Title: Ig-like domain-containing protein (A0A8W4FF43) in Sus scrofa

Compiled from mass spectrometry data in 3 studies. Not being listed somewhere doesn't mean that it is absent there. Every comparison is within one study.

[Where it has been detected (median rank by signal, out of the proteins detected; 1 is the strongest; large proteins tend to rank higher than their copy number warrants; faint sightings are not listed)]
- blood serum	no. 11 of 320 (1 study)
- pancreas	no. 290 of 6000 (1 study)
- fermented sausage (Sus scrofa with Lactococcus lactis)	no. 210 of 1900 (1 study)